Homo sapiens Cilia- and flagella-associated protein 74 (CFAP74)

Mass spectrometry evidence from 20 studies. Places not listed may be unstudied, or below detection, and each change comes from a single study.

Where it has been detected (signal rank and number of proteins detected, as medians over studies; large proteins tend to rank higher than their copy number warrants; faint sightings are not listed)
tumor-associated macrophages | rank 230 of 4700 (2 studies, 71 to 400)
testis | rank 720 of 2000 (1 study)
MO3.13 cells | rank 930 of 1800 (2 studies, 820 to 1000)
bronchoalveolar lavage fluid | rank 2000 of 4600 (1 study)
EGI-1 cells | rank 2400 of 5800 (1 study)
placenta | rank 1700 of 2500 (1 study)
sperm | rank 3200 of 6800 (2 studies, 2700 to 3600)
HT-1080 cells | rank 2700 of 5000 (1 study)
A549 cells | rank 3800 of 8000 (3 studies, 2500 to 4900)

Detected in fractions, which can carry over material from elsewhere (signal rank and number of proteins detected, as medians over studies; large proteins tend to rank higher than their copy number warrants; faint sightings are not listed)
MDA-MB-231 cells, mitochondria | rank 510 of 2100 (1 study)

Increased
doxycycline-induced EWSR1-FLI1 knockdown vs untreated, in human A673 Ewing sarcoma cells with doxycycline-inducible EWSR1-FLI1 shRNA: 3.4× (n=3)
osteogenic induction for 14 days vs growth medium (day 0), mock control cells, in human ASC/TERT1 adipose-derived mesenchymal stem cells carrying an empty vector: 13× (n=3)
doxycycline-induced EWSR1-FLI1 knockdown vs untreated, in human CHLA-10 Ewing sarcoma cells with doxycycline-inducible EWSR1-FLI1 shRNA: 2.1× (n=3)
doxycycline-induced EWSR1-FLI1 knockdown vs untreated, in human EW-22 Ewing sarcoma cells with doxycycline-inducible EWSR1-FLI1 shRNA: 2.3× (n=3)
doxycycline-induced EWSR1-FLI1 knockdown vs untreated, in human EW-7 Ewing sarcoma cells with doxycycline-inducible EWSR1-FLI1 shRNA: 3.4× (n=3)
CB039 (24 h) vs DMSO, in human HCT-116 colon cancer cells: 1.8× (n=4)
doxycycline-induced EWSR1-FLI1 knockdown vs untreated, in human RD-ES Ewing sarcoma cells with doxycycline-inducible EWSR1-FLI1 shRNA: 2.3× (n=3)
Sertoli cell only syndrome vs obstructive azoospermia with normal spermatogenesis, in formalin-fixed paraffin-embedded testis biopsies from men with azoospermia: 3× (n=9)

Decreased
doxycycline-induced EWSR1-ERG knockdown vs untreated, in human CHLA-25 Ewing sarcoma cells with doxycycline-inducible EWSR1-ERG shRNA: 3.3× (n=3)
iPSC 201B7 vs parental dermal fibroblasts, in human induced pluripotent stem cells 201B7 vs human dermal fibroblasts HDF1388 in culture: quantified only in Fibroblasts (n=3)
retinoic acid then retinoic acid plus TPA in 10% FBS for 6 days vs undifferentiated, in human SH-SY5Y neuroblastoma cells: 5.4× (n=3)
retinoic acid in 3% FBS for 6 days vs undifferentiated, in human SH-SY5Y neuroblastoma cells: 7.8× (n=3)
retinoic acid then retinoic acid plus TPA in 3% FBS for 6 days vs undifferentiated, in human SH-SY5Y neuroblastoma cells: 18× (n=3)